# Glycine max LOC100802459 (Lipoxygenase) [I1KH70]

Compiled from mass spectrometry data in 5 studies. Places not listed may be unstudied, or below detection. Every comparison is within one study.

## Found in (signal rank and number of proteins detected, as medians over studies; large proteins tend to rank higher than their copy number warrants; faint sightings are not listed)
• alternative protein food; rank 160 of 4300 (1 study)
• miso (microbial community with Glycine max); rank 470 of 1200 (1 study)
• leaf; rank 640 of 1900 (3 studies, 430 to 1300)
• leaf (Glycine max with Tetranychus urticae); rank 440 of 840 (1 study)

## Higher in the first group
• Tetranychus urticae infestation (21 days) vs not infested — leaves of soybean plants (Glycine max) — 12× (n=3)